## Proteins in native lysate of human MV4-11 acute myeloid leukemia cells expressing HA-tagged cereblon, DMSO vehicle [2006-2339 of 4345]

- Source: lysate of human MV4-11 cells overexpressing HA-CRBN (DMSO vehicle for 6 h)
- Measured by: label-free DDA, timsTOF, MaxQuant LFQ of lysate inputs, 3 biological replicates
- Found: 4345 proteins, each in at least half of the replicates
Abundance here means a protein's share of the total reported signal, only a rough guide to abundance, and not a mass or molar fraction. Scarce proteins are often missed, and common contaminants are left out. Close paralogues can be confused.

| symbol | protein | amount (ppm) | detected in |
| --- | --- | --- | --- |
| BICD2 | Protein bicaudal D homolog 2 | 78 | 3/3 |
| PNPT1 | Polyribonucleotide nucleotidyltransferase 1, mitochondrial | 78 | 3/3 |
| MRC2 | C-type mannose receptor 2 | 78 | 3/3 |
| RCN2 | Reticulocalbin-2 | 78 | 3/3 |
| FLII | Protein flightless-1 homolog | 78 | 3/3 |
| MTIF3 | Translation initiation factor IF-3, mitochondrial | 78 | 3/3 |
| PWP1 | Periodic tryptophan protein 1 homolog | 78 | 3/3 |
| CPSF1 | Cleavage and polyadenylation specificity factor subunit 1 | 78 | 3/3 |
| NPTN | Neuroplastin | 78 | 3/3 |
| MRPL58 | Large ribosomal subunit protein mL62 | 78 | 3/3 |
| DENND10/DENND10P1 | DENN domain-containing protein 10 | 78 | 3/3 |
| TOMM5 | Mitochondrial import receptor subunit TOM5 homolog | 77 | 3/3 |
| AHCTF1 | Protein ELYS | 77 | 3/3 |
| ZNF593 | Zinc finger protein 593 | 77 | 3/3 |
| AGFG1 | Arf-GAP domain and FG repeat-containing protein 1 | 77 | 3/3 |
| IMPDH1 | Inosine-5'-monophosphate dehydrogenase 1 | 77 | 3/3 |
| WDR12 | Ribosome biogenesis protein WDR12 | 77 | 3/3 |
| SRI | Sorcin | 77 | 3/3 |
| CEBPZ | CCAAT/enhancer-binding protein zeta | 77 | 3/3 |
| FAF1 | FAS-associated factor 1 | 77 | 3/3 |
| TBC1D5 | TBC1 domain family member 5 | 77 | 3/3 |
| POLR2G | DNA-directed RNA polymerase II subunit RPB7 | 77 | 3/3 |
| MRPL2 | Large ribosomal subunit protein uL2m | 77 | 3/3 |
| LEO1 | RNA polymerase-associated protein LEO1 | 77 | 3/3 |
| MAP1S | Microtubule-associated protein 1S | 77 | 3/3 |
| PIP4K2B | Phosphatidylinositol 5-phosphate 4-kinase type-2 beta | 77 | 3/3 |
| C8orf82 | UPF0598 protein C8orf82 | 77 | 3/3 |
| POMP | Proteasome maturation protein | 77 | 3/3 |
| ENOPH1 | Enolase-phosphatase E1 | 77 | 3/3 |
| PTPN7 | Tyrosine-protein phosphatase non-receptor type 7 | 77 | 3/3 |
| ACYP1 | Acylphosphatase-1 | 77 | 3/3 |
| GFPT1 | Glutamine--fructose-6-phosphate aminotransferase [isomerizing] 1 | 77 | 3/3 |
| NCBP3 | Nuclear cap-binding protein subunit 3 | 77 | 3/3 |
| LAMTOR1 | Ragulator complex protein LAMTOR1 | 76 | 3/3 |
| MBP | Myelin basic protein | 76 | 3/3 |
| BLVRB | Flavin reductase (NADPH) | 76 | 3/3 |
| GBF1 | Golgi-specific brefeldin A-resistance guanine nucleotide exchange factor 1 | 76 | 3/3 |
| HCCS | Holocytochrome c-type synthase | 76 | 3/3 |
| TIGAR | Fructose-2,6-bisphosphatase TIGAR | 76 | 3/3 |
| DR1 | Protein Dr1 | 76 | 3/3 |
| MT-ND5 | NADH-ubiquinone oxidoreductase chain 5 | 76 | 3/3 |
| HIGD2A | HIG1 domain family member 2A, mitochondrial | 76 | 2/3 |
| XPO5 | Exportin-5 | 76 | 3/3 |
| LRRC8C | Volume-regulated anion channel subunit LRRC8C | 76 | 3/3 |
| GAA | Lysosomal alpha-glucosidase | 76 | 3/3 |
| GMIP | GEM-interacting protein | 76 | 3/3 |
| FAM120A | Constitutive coactivator of PPAR-gamma-like protein 1 | 76 | 3/3 |
| ASAH1 | Acid ceramidase | 76 | 3/3 |
| TMX2 | Thioredoxin-related transmembrane protein 2 | 76 | 3/3 |
| APLP2 | Amyloid beta precursor like protein 2 | 76 | 3/3 |
| C9orf78 | Splicing factor C9orf78 | 76 | 3/3 |
| GFM1 | Elongation factor G, mitochondrial | 76 | 3/3 |
| PPP1R12A | Protein phosphatase 1 regulatory subunit 12A | 76 | 3/3 |
| MRPL32 | Large ribosomal subunit protein bL32m | 76 | 3/3 |
| PSMD10 | 26S proteasome non-ATPase regulatory subunit 10 | 76 | 3/3 |
| NEK9 | Serine/threonine-protein kinase Nek9 | 76 | 3/3 |
| PSMG2 | Proteasome assembly chaperone 2 | 75 | 3/3 |
| HMBS | Porphobilinogen deaminase | 75 | 3/3 |
| CARD9 | Caspase recruitment domain-containing protein 9 | 75 | 3/3 |
| PSMG3 | Proteasome assembly chaperone 3 | 75 | 3/3 |
| COQ9 | Ubiquinone biosynthesis protein COQ9, mitochondrial | 75 | 3/3 |
| NXF1 | Nuclear RNA export factor 1 | 75 | 3/3 |
| LUC7L | Putative RNA-binding protein Luc7-like 1 | 75 | 3/3 |
| WTAP | Pre-mRNA-splicing regulator WTAP | 75 | 3/3 |
| SEC62 | Translocation protein SEC62 | 75 | 3/3 |
| PPP1R2/PPP1R2B | Protein phosphatase inhibitor 2 | 75 | 3/3 |
| DYNLL1 | Dynein light chain 1, cytoplasmic | 74 | 3/3 |
| DDX47 | Probable ATP-dependent RNA helicase DDX47 | 74 | 3/3 |
| EXOSC5 | Exosome complex component RRP46 | 74 | 3/3 |
| HSPA4L | Heat shock 70 kDa protein 4L | 74 | 3/3 |
| TBCB | Tubulin-folding cofactor B | 74 | 3/3 |
| HNRNPLL | Heterogeneous nuclear ribonucleoprotein L-like | 74 | 3/3 |
| DNAJC5 | DnaJ homolog subfamily C member 5 | 74 | 3/3 |
| VAPB | Vesicle-associated membrane protein-associated protein B/C | 74 | 3/3 |
| GTF2E1 | General transcription factor IIE subunit 1 | 74 | 3/3 |
| NCAPH | Condensin complex subunit 2 | 74 | 3/3 |
| ATP2B4 | Plasma membrane calcium-transporting ATPase 4 | 74 | 3/3 |
| COMMD8 | COMM domain-containing protein 8 | 74 | 3/3 |
| ARHGAP17 | Rho GTPase-activating protein 17 | 74 | 3/3 |
| TAPBP | Tapasin | 74 | 3/3 |
| PPCS | Phosphopantothenate--cysteine ligase | 74 | 3/3 |
| NT5C | 5'(3')-deoxyribonucleotidase, cytosolic type | 73 | 3/3 |
| MRPL19 | Large ribosomal subunit protein bL19m | 73 | 3/3 |
| MRPS26 | Small ribosomal subunit protein mS26 | 73 | 3/3 |
| SAR1B | Small COPII coat GTPase SAR1B | 73 | 3/3 |
| RAB5A | Ras-related protein Rab-5A | 73 | 3/3 |
| FXR2 | RNA-binding protein FXR2 | 73 | 3/3 |
| SUMO1 | Small ubiquitin-related modifier 1 | 73 | 2/3 |
| EMC3 | ER membrane protein complex subunit 3 | 73 | 3/3 |
| LZIC | Protein LZIC | 73 | 3/3 |
| WDFY1 | WD repeat and FYVE domain-containing protein 1 | 73 | 3/3 |
| TCOF1 | Treacle protein | 73 | 3/3 |
| PPIG | Peptidyl-prolyl cis-trans isomerase G | 73 | 3/3 |
| CFD | Complement factor D | 73 | 3/3 |
| PPAT | Amidophosphoribosyltransferase | 72 | 3/3 |
| PTK2B | Protein-tyrosine kinase 2-beta | 72 | 2/3 |
| CAPN2 | Calpain-2 catalytic subunit | 72 | 3/3 |
| AFDN | Afadin | 72 | 3/3 |
| UBE2A | Ubiquitin-conjugating enzyme E2 A | 72 | 3/3 |
| WDR70 | WD repeat-containing protein 70 | 72 | 3/3 |
| DPF2 | Zinc finger protein ubi-d4 | 72 | 3/3 |
| STX12 | Syntaxin-12 | 72 | 3/3 |
| STRN | Striatin | 72 | 3/3 |
| RAB11FIP1 | Rab11 family-interacting protein 1 | 72 | 3/3 |
| NUP133 | Nuclear pore complex protein Nup133 | 72 | 3/3 |
| SPRYD4 | SPRY domain-containing protein 4 | 72 | 3/3 |
| CHMP2A | Charged multivesicular body protein 2a | 71 | 3/3 |
| CEP170 | Centrosomal protein of 170 kDa | 71 | 3/3 |
| RBM27 | RNA-binding protein 27 | 71 | 3/3 |
| ATXN7L3B | Ataxin-7-like protein 3B | 71 | 2/3 |
| CLN6 | Ceroid-lipofuscinosis neuronal protein 6 | 71 | 3/3 |
| TSG101 | Tumor susceptibility gene 101 protein | 71 | 3/3 |
| TESC | Calcineurin B homologous protein 3 | 71 | 3/3 |
| MRPL53 | Large ribosomal subunit protein mL53 | 71 | 3/3 |
| COMMD9 | COMM domain-containing protein 9 | 71 | 3/3 |
| SUPT4H1 | Transcription elongation factor SPT4 | 71 | 3/3 |
| MAPKAPK2 | MAP kinase-activated protein kinase 2 | 71 | 3/3 |
| TTC9C | Tetratricopeptide repeat protein 9C | 71 | 3/3 |
| UBQLN2 | Ubiquilin-2 | 71 | 3/3 |
| FRG1 | Protein FRG1 | 71 | 3/3 |
| IRGQ | Immunity-related GTPase family Q protein | 71 | 3/3 |
| STX4 | Syntaxin-4 | 71 | 3/3 |
| PPP1R14B | Protein phosphatase 1 regulatory subunit 14B | 71 | 3/3 |
| HIBCH | 3-hydroxyisobutyryl-CoA hydrolase, mitochondrial | 71 | 3/3 |
| NOC3L | Nucleolar complex protein 3 homolog | 71 | 3/3 |
| AP2A2 | AP-2 complex subunit alpha-2 | 71 | 3/3 |
| RFC1 | Replication factor C subunit 1 | 70 | 3/3 |
| TAX1BP3 | Tax1-binding protein 3 | 70 | 2/3 |
| MRPL30 | Large ribosomal subunit protein uL30m | 70 | 3/3 |
| MRPL9 | Large ribosomal subunit protein bL9m | 70 | 3/3 |
| FANCI | Fanconi anemia group I protein | 70 | 3/3 |
| DCUN1D5 | DCN1-like protein 5 | 70 | 3/3 |
| AKAP8L | A-kinase anchor protein 8-like | 70 | 3/3 |
| ANKRD17 | Ankyrin repeat domain-containing protein 17 | 70 | 3/3 |
| MBD3 | Methyl-CpG-binding domain protein 3 | 70 | 3/3 |
| NME3 | Nucleoside diphosphate kinase 3 | 70 | 3/3 |
| PDE12 | 2',5'-phosphodiesterase 12 | 70 | 3/3 |
| DNAAF5 | Dynein axonemal assembly factor 5 | 70 | 3/3 |
| UPF2 | Regulator of nonsense transcripts 2 | 70 | 3/3 |
| GFUS | GDP-L-fucose synthase | 70 | 3/3 |
| ADA | Adenosine deaminase | 70 | 3/3 |
| RTF1 | RNA polymerase-associated protein RTF1 homolog | 69 | 3/3 |
| NELFCD | Negative elongation factor C/D | 69 | 3/3 |
| RAB29 | Ras-related protein Rab-7L1 | 69 | 3/3 |
| NPLOC4 | Nuclear protein localization protein 4 homolog | 69 | 3/3 |
| PAK1IP1 | p21-activated protein kinase-interacting protein 1 | 69 | 3/3 |
| RUNX1 | Runt-related transcription factor 1 | 69 | 3/3 |
| ATG4B | Cysteine protease ATG4B | 69 | 3/3 |
| MMS19 | MMS19 nucleotide excision repair protein homolog | 69 | 3/3 |
| LTV1 | Protein LTV1 homolog | 69 | 3/3 |
| TIMM8A | Mitochondrial import inner membrane translocase subunit Tim8 A | 69 | 3/3 |
| TPRKB | EKC/KEOPS complex subunit TPRKB | 69 | 3/3 |
| CNPY3 | Protein canopy homolog 3 | 69 | 3/3 |
| DNPEP | Aspartyl aminopeptidase | 69 | 3/3 |
| TRAPPC1 | Trafficking protein particle complex subunit 1 | 69 | 3/3 |
| STK10 | Serine/threonine-protein kinase 10 | 69 | 3/3 |
| FUNDC2 | FUN14 domain-containing protein 2 | 69 | 3/3 |
| SCO1 | Protein SCO1 homolog, mitochondrial | 69 | 2/3 |
| AFG3L2 | Mitochondrial inner membrane m-AAA protease component AFG3L2 | 69 | 3/3 |
| TOM1 | Target of Myb1 membrane trafficking protein | 69 | 3/3 |
| DCTN5 | Dynactin subunit 5 | 69 | 3/3 |
| SEC63 | Translocation protein SEC63 homolog | 69 | 3/3 |
| RAB5B | Ras-related protein Rab-5B | 69 | 3/3 |
| MLH1 | DNA mismatch repair protein Mlh1 | 69 | 2/3 |
| LSS | Lanosterol synthase | 69 | 3/3 |
| RPS6KA3 | Ribosomal protein S6 kinase alpha-3 | 69 | 3/3 |
| ZMAT2 | Zinc finger matrin-type protein 2 | 69 | 3/3 |
| KIF2A | Kinesin-like protein KIF2A | 69 | 3/3 |
| ADPRS | ADP-ribosylhydrolase ARH3 | 69 | 3/3 |
| TRAM1 | Translocating chain-associated membrane protein 1 | 69 | 3/3 |
| MRPS22 | Small ribosomal subunit protein mS22 | 69 | 3/3 |
| MRE11 | Double-strand break repair protein MRE11 | 69 | 3/3 |
| PAIP2 | Polyadenylate-binding protein-interacting protein 2 | 68 | 3/3 |
| SEC23IP | SEC23-interacting protein | 68 | 3/3 |
| EXOC3 | Exocyst complex component 3 | 68 | 3/3 |
| HEXA | Beta-hexosaminidase subunit alpha | 68 | 3/3 |
| GCA | Grancalcin | 68 | 3/3 |
| IRF8 | Interferon regulatory factor 8 | 68 | 3/3 |
| LCP2 | Lymphocyte cytosolic protein 2 | 68 | 3/3 |
| MCCC2 | Methylcrotonoyl-CoA carboxylase beta chain, mitochondrial | 68 | 3/3 |
| NUP160 | Nuclear pore complex protein Nup160 | 68 | 3/3 |
| EIPR1 | EARP and GARP complex-interacting protein 1 | 68 | 3/3 |
| NUDT16L1 | Tudor-interacting repair regulator protein | 68 | 3/3 |
| MRI1 | Methylthioribose-1-phosphate isomerase | 68 | 3/3 |
| EPHX1 | Epoxide hydrolase 1 | 68 | 3/3 |
| TWF1 | Twinfilin-1 | 68 | 2/3 |
| ZNF516 | Zinc finger protein 516 | 68 | 3/3 |
| LARP7 | La-related protein 7 | 68 | 3/3 |
| RIC8A | Chaperone Ric-8A | 68 | 3/3 |
| QRICH1 | Transcriptional regulator QRICH1 | 68 | 3/3 |
| CDK13 | Cyclin-dependent kinase 13 | 68 | 3/3 |
| ZNRD2 | Protein ZNRD2 | 68 | 3/3 |
| TMEM205 | Transmembrane protein 205 | 68 | 3/3 |
| CYFIP1 | Cytoplasmic FMR1-interacting protein 1 | 68 | 3/3 |
| APBB1IP | Amyloid beta A4 precursor protein-binding family B member 1-interacting protein | 68 | 3/3 |
| IARS2 | Isoleucine--tRNA ligase, mitochondrial | 67 | 3/3 |
| IDE | Insulin-degrading enzyme | 67 | 3/3 |
| CRK | Adapter molecule crk | 67 | 3/3 |
| CTSG | Cathepsin G | 67 | 3/3 |
| DERA | Deoxyribose-phosphate aldolase | 67 | 3/3 |
| PPP2R1B | Serine/threonine-protein phosphatase 2A 65 kDa regulatory subunit A beta isoform | 67 | 3/3 |
| RHOT2 | Mitochondrial Rho GTPase 2 | 67 | 3/3 |
| HTRA2 | Serine protease HTRA2, mitochondrial | 67 | 3/3 |
| MRPS9 | Small ribosomal subunit protein uS9m | 67 | 3/3 |
| SEPHS1 | Selenide, water dikinase 1 | 67 | 3/3 |
| HCK | Tyrosine-protein kinase HCK | 67 | 3/3 |
| GLA | Alpha-galactosidase A | 67 | 3/3 |
| NUDCD2 | NudC domain-containing protein 2 | 67 | 3/3 |
| GAN | Gigaxonin | 67 | 2/3 |
| PLD4 | 5'-3' exonuclease PLD4 | 67 | 3/3 |
| SMARCB1 | SWI/SNF-related matrix-associated actin-dependent regulator of chromatin subfamily B member 1 | 67 | 3/3 |
| LANCL1 | Glutathione S-transferase LANCL1 | 67 | 3/3 |
| PIH1D1 | PIH1 domain-containing protein 1 | 67 | 3/3 |
| KPNA6 | Importin subunit alpha-7 | 67 | 3/3 |
| NFYC | Nuclear transcription factor Y subunit gamma | 66 | 3/3 |
| ARAF | Serine/threonine-protein kinase A-Raf | 66 | 3/3 |
| PPIL2 | RING-type E3 ubiquitin-protein ligase PPIL2 | 66 | 3/3 |
| POLR2B | DNA-directed RNA polymerase II subunit RPB2 | 66 | 2/3 |
| RASGRP2 | RAS guanyl-releasing protein 2 | 66 | 3/3 |
| TEX264 | Testis-expressed protein 264 | 66 | 3/3 |
| PCYOX1L | Prenylcysteine oxidase 1-like | 66 | 3/3 |
| THUMPD1 | THUMP domain-containing protein 1 | 66 | 3/3 |
| LSM14B | Protein LSM14 homolog B | 66 | 3/3 |
| BPNT1 | 3'(2'),5'-bisphosphate nucleotidase 1 | 66 | 3/3 |
| SEC24C | Protein transport protein Sec24C | 66 | 3/3 |
| COX7A2L | Cytochrome c oxidase subunit 7A2-like, mitochondrial | 66 | 3/3 |
| COIL | Coilin | 66 | 3/3 |
| ACOT13 | Acyl-coenzyme A thioesterase 13 | 66 | 2/3 |
| RRP9 | U3 small nucleolar RNA-interacting protein 2 | 66 | 3/3 |
| TLR2 | Toll-like receptor 2 | 66 | 3/3 |
| NDUFV3 | NADH dehydrogenase [ubiquinone] flavoprotein 3, mitochondrial | 66 | 3/3 |
| MRPL21 | Large ribosomal subunit protein bL21m | 66 | 3/3 |
| GAK | Cyclin-G-associated kinase | 66 | 3/3 |
| GPX4 | Phospholipid hydroperoxide glutathione peroxidase GPX4 | 66 | 3/3 |
| NFKB1 | Nuclear factor NF-kappa-B p105 subunit | 66 | 3/3 |
| NDUFB7 | NADH dehydrogenase [ubiquinone] 1 beta subcomplex subunit 7 | 65 | 3/3 |
| STAU1 | Double-stranded RNA-binding protein Staufen homolog 1 | 65 | 3/3 |
| CDS2 | Phosphatidate cytidylyltransferase 2 | 65 | 3/3 |
| TMED8 | Protein TMED8 | 65 | 2/3 |
| ZW10 | Centromere/kinetochore protein zw10 homolog | 65 | 3/3 |
| KLC1 | Kinesin light chain 1 | 65 | 3/3 |
| AP3S1 | AP-3 complex subunit sigma-1 | 65 | 3/3 |
| COPS7B | COP9 signalosome complex subunit 7b | 65 | 3/3 |
| MAP3K20 | Mitogen-activated protein kinase kinase kinase 20 | 65 | 3/3 |
| OTULINL | Inactive ubiquitin thioesterase OTULINL | 65 | 3/3 |
| PRMT3 | Protein arginine N-methyltransferase 3 | 65 | 3/3 |
| HPCAL1 | Hippocalcin-like protein 1 | 65 | 3/3 |
| PUS7 | Pseudouridylate synthase 7 homolog | 65 | 3/3 |
| TERF2 | Telomeric repeat-binding factor 2 | 65 | 3/3 |
| SATB2 | DNA-binding protein SATB2 | 65 | 3/3 |
| XPO4 | Exportin-4 | 65 | 3/3 |
| HSP90AA4P | Putative heat shock protein HSP 90-alpha A4 | 64 | 2/3 |
| MRPL22 | Large ribosomal subunit protein uL22m | 64 | 3/3 |
| VPS13C | Intermembrane lipid transfer protein VPS13C | 64 | 3/3 |
| ZMPSTE24 | CAAX prenyl protease 1 homolog | 64 | 3/3 |
| FCGR2A | Low affinity immunoglobulin gamma Fc region receptor II-a | 64 | 3/3 |
| ISG15 | Ubiquitin-like protein ISG15 | 64 | 3/3 |
| GIT2 | ARF GTPase-activating protein GIT2 | 64 | 3/3 |
| MSRA | Mitochondrial peptide methionine sulfoxide reductase | 64 | 3/3 |
| YIPF5 | Protein YIPF5 | 64 | 3/3 |
| IGFBP2 | Insulin-like growth factor-binding protein 2 | 64 | 3/3 |
| P4HA1 | Prolyl 4-hydroxylase subunit alpha-1 | 64 | 3/3 |
| NUP58 | Nucleoporin p58/p45 | 64 | 3/3 |
| CFAP20 | Cilia- and flagella-associated protein 20 | 64 | 3/3 |
| SART3 | Spliceosome associated factor 3, U4/U6 recycling protein | 64 | 3/3 |
| ARID1A | AT-rich interactive domain-containing protein 1A | 64 | 3/3 |
| SDHC | Succinate dehydrogenase cytochrome b560 subunit, mitochondrial | 64 | 3/3 |
| ADNP | Activity-dependent neuroprotector homeobox protein | 64 | 3/3 |
| ORMDL1 | ORM1-like protein 1 | 64 | 3/3 |
| RRP1B | Ribosomal RNA processing protein 1 homolog B | 64 | 3/3 |
| NAPRT | Nicotinate phosphoribosyltransferase | 64 | 3/3 |
| MICAL1 | [F-actin]-monooxygenase MICAL1 | 64 | 3/3 |
| PUM3 | Pumilio homolog 3 | 64 | 3/3 |
| POR | NADPH--cytochrome P450 reductase | 63 | 3/3 |
| FAHD2A/FAHD2B | Oxaloacetate tautomerase FAHD2A, mitochondrial | 63 | 3/3 |
| AHCYL1 | S-adenosylhomocysteine hydrolase-like protein 1 | 63 | 3/3 |
| CPSF2 | Cleavage and polyadenylation specificity factor subunit 2 | 63 | 3/3 |
| OXSR1 | Serine/threonine-protein kinase OSR1 | 63 | 3/3 |
| PLK1 | Serine/threonine-protein kinase PLK1 | 63 | 3/3 |
| CLPX | ATP-dependent clpX-like chaperone, mitochondrial | 63 | 3/3 |
| LRPAP1 | Alpha-2-macroglobulin receptor-associated protein | 63 | 3/3 |
| COPS7A | COP9 signalosome complex subunit 7a | 63 | 3/3 |
| NCKAP1L | Nck-associated protein 1-like | 63 | 3/3 |
| GOLIM4 | Golgi integral membrane protein 4 | 63 | 3/3 |
| TFCP2 | Alpha-globin transcription factor CP2 | 63 | 3/3 |
| GALE | UDP-glucose 4-epimerase | 63 | 3/3 |
| HEATR1 | HEAT repeat-containing protein 1 | 63 | 3/3 |
| CUL4A | Cullin-4A | 62 | 3/3 |
| ELP3 | Elongator complex protein 3 | 62 | 3/3 |
| PRCP | Lysosomal Pro-X carboxypeptidase | 62 | 3/3 |
| ZEB2 | Zinc finger E-box-binding homeobox 2 | 62 | 3/3 |
| GTPBP4 | GTP-binding protein 4 | 62 | 3/3 |
| RNF114 | E3 ubiquitin-protein ligase RNF114 | 62 | 3/3 |
| UBLCP1 | Ubiquitin-like domain-containing CTD phosphatase 1 | 62 | 3/3 |
| DAP3 | Small ribosomal subunit protein mS29 | 62 | 3/3 |
| NIPSNAP2 | Protein NipSnap homolog 2 | 62 | 3/3 |
| MEF2D | Myocyte-specific enhancer factor 2D | 62 | 3/3 |
| DUSP23 | Dual specificity protein phosphatase 23 | 62 | 3/3 |
| NUSAP1 | Nucleolar and spindle-associated protein 1 | 62 | 3/3 |
| PPP3R1 | Calcineurin subunit B type 1 | 62 | 3/3 |
| CCDC25 | Coiled-coil domain-containing protein 25 | 62 | 3/3 |
| CD2BP2 | CD2 antigen cytoplasmic tail-binding protein 2 | 62 | 3/3 |
| HELZ | Probable helicase with zinc finger domain | 62 | 3/3 |
| CDK5RAP3 | CDK5 regulatory subunit-associated protein 3 | 62 | 3/3 |
| NECAP2 | Adaptin ear-binding coat-associated protein 2 | 62 | 3/3 |
| CNOT1 | CCR4-NOT transcription complex subunit 1 | 62 | 3/3 |
| MAP4K4 | Mitogen-activated protein kinase kinase kinase kinase 4 | 62 | 3/3 |
| DVL2 | Segment polarity protein dishevelled homolog DVL-2 | 61 | 2/3 |
| CSNK1A1/CSNK1A1L | Casein kinase I isoform alpha | 61 | 3/3 |
| UBE2H | Ubiquitin-conjugating enzyme E2 H | 61 | 3/3 |
| RBM22 | Pre-mRNA-splicing factor RBM22 | 61 | 3/3 |
| POP1 | Ribonucleases P/MRP protein subunit POP1 | 61 | 3/3 |
| IVD | Isovaleryl-CoA dehydrogenase, mitochondrial | 61 | 3/3 |
| MRPL38 | Large ribosomal subunit protein mL38 | 61 | 3/3 |
| ZNF638 | Zinc finger protein 638 | 61 | 3/3 |
| TYROBP | TYRO protein tyrosine kinase-binding protein | 61 | 3/3 |
| ARPC1A | Actin-related protein 2/3 complex subunit 1A | 61 | 3/3 |
| GLUL | Glutamine synthetase | 61 | 3/3 |
| YY1 | Transcriptional repressor protein YY1 | 61 | 3/3 |
| CD70 | CD70 antigen | 61 | 2/3 |
| NDRG1 | Protein NDRG1 | 61 | 3/3 |
| SMAP2 | Stromal membrane-associated protein 2 | 61 | 3/3 |
| PSMF1 | Proteasome inhibitor PI31 subunit | 61 | 3/3 |
| DHX37 | Probable ATP-dependent RNA helicase DHX37 | 61 | 3/3 |
| PPP4C | Serine/threonine-protein phosphatase 4 catalytic subunit | 60 | 3/3 |
| SCRIB | Protein scribble homolog | 60 | 3/3 |
| UTP20 | Small subunit processome component 20 homolog | 60 | 3/3 |
| PPIL4 | Peptidyl-prolyl cis-trans isomerase-like 4 | 60 | 3/3 |
| SEC11A | Signal peptidase complex catalytic subunit SEC11A | 60 | 3/3 |
| EXOSC10 | Exosome complex component 10 | 60 | 3/3 |
| DERL2 | Derlin-2 | 60 | 3/3 |
| POFUT1 | GDP-fucose protein O-fucosyltransferase 1 | 60 | 3/3 |
| NT5C2 | Cytosolic purine 5'-nucleotidase | 60 | 3/3 |
| ARL6IP4 | ADP-ribosylation factor-like protein 6-interacting protein 4 | 60 | 3/3 |